# PRDX3 (Thioredoxin-dependent peroxide reductase, mitochondrial) in Sus scrofa [A0A5G2QKD9]

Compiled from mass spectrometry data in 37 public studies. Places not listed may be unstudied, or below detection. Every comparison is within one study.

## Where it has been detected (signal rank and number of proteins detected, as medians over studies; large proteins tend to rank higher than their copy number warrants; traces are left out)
- oocytes: #15 of 1700 (1 study)
- heart: #38 of 2400 (1 study)
- right ventricle: #87 of 5000 (1 study)
- left ventricle: #95 of 5000 (1 study)
- left atrium: #110 of 5200 (1 study)
- pancreatic ductal organoids: #130 of 8300 (1 study)
- longissimus dorsi muscle: #100 of 5100 (1 study)
- right atrium: #110 of 5200 (1 study)
- cerebral cortex: #110 of 4600 (1 study)
- heart left ventricle: #94 of 2400 (2 studies, 58 to 130)
- stomach fundus: #94 of 2400 (1 study)
- caudate nucleus: #140 of 5100 (1 study)
- fermented sausage (Sus scrofa with Lactococcus lactis): #87 of 1900 (1 study)
- liver: #130 of 3700 (2 studies, 94 to 170)
- glomerulus: #82 of 1400 (1 study)
- artery: #120 of 2100 (1 study)
- duodenum: #170 of 3500 (1 study)
- bladder urothelium: #64 of 490 (1 study)
- pancreas: #240 of 6500 (2 studies, 200 to 290)
- stomach pylorus: #220 of 3000 (1 study)
- distal colon: #240 of 3200 (1 study)
- kidney: #240 of 3300 (1 study)
- ileum: #260 of 3300 (1 study)
- jejunum: #280 of 3500 (1 study)
- skeletal muscle: #210 of 1900 (2 studies, 200 to 220)
- peripheral blood mononuclear cells: #270 of 2800 (1 study)
- proximal colon: #320 of 3500 (1 study)
- breast: #260 of 2200 (1 study)
- IPEC-J2 cells (Sus scrofa with Salmonella enterica): #320 of 2100 (1 study)
- IPEC-J2 cells: #330 of 2000 (1 study)
- cecum: #450 of 3500 (1 study)
- lung: #510 of 4200 (2 studies, 370 to 650)
- lung: #540 of 4600 (1 study)
- jejunum: #330 of 1300 (1 study)
- heart: #350 of 1400 (1 study)
- jejunum (Sus scrofa domesticus with Porcine epidemic diarrhea virus): #380 of 1300 (1 study)
- vocal fold: #440 of 1600 (1 study)
- airway leukocytes: #560 of 2400 (1 study)
- small intestine submucosa: #410 of 1300 (1 study)
- endometrium: #840 of 5100 (1 study)
- lung lower lobe: #680 of 3200 (1 study)
- lung upper lobe: #680 of 2900 (1 study)
- skeletal muscle: #370 of 780 (1 study)
- anterior pituitary cells: #1100 of 6400 (1 study)
- blood plasma: #440 of 1000 (1 study)
- granulosa cells: #1100 of 3700 (2 studies, 670 to 1600)
- pituitary gland: #2900 of 6400 (1 study)

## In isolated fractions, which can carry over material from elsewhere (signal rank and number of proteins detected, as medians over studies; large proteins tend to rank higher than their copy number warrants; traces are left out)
- artery, decellularized extracellular matrix: #50 of 2400 (1 study)
- kidney, cytosol: #55 of 1600 (1 study)
- liver, cytosol: #100 of 1300 (1 study)
- liver, microsomes: #130 of 1600 (1 study)
- liver, microsomes: #290 of 1800 (1 study)

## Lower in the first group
- skeletal muscle (tibialis cranialis) of 3.5-month-old pigs | Duchenne muscular dystrophy model (DMD exon 52 deletion) vs wild type | 2.1-fold (n=3)